## Homo sapiens PCDHGC4 (Protocadherin gamma-C4)

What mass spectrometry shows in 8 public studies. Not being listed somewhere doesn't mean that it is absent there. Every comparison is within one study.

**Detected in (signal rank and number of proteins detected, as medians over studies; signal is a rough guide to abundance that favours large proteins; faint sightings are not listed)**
alveoli | rank 610 of 1400 (1 study)
epithelium overlying fibroblastic foci | rank 1000 of 2500 (1 study)
small airway | rank 1200 of 2600 (1 study)
honeycomb cyst airway | rank 1800 of 3500 (1 study)
fibroblastic foci | rank 1700 of 2700 (1 study)
SH-SY5Y cells | rank 5800 of 8700 (1 study)
MAST109 cells | rank 6000 of 8700 (1 study)

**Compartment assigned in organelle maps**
endoplasmic reticulum (UniProt gives cell membrane) | iNeurons

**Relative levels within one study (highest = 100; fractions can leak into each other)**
central nervous system cancer cell lines 100, bone cancer cell lines 51, skin cancer cell lines 46, thyroid cancer cells 45, down to haematopoietic and lymphoid cancer cell lines 12

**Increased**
doxycycline-induced EWSR1-ERG knockdown vs untreated [human CHLA-25 Ewing sarcoma cells with doxycycline-inducible EWSR1-ERG shRNA]: 1.6x (n=3)
day 14 of neuronal induction vs undifferentiated iPSCs [human iPSC-derived cells carrying doxycycline-inducible NGN2, cultured feeder-free]: 2.9x (n=3)
day 14 of neuronal differentiation vs undifferentiated iPSCs [human KOLF2.1J iPSCs differentiated into neurons in culture]: quantified only in day 14 (n=5)
day 21 of neuronal differentiation vs undifferentiated iPSCs [human KOLF2.1J iPSCs differentiated into neurons in culture]: quantified only in day 21 (n=5)
day 28 of neuronal differentiation vs undifferentiated iPSCs [human KOLF2.1J iPSCs differentiated into neurons in culture]: quantified only in day 28 (n=5)

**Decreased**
lymphocyte-rich hepatocellular carcinoma vs adjacent normal tissue [formalin-fixed paraffin-embedded liver tissue from patients with hepatocellular carcinoma]: 2x (n=13)

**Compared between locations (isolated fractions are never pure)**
fibroblastic foci vs IPF alveoli [laser-capture microdissected formalin-fixed lung tissue from humans]: 2x lower (n=12)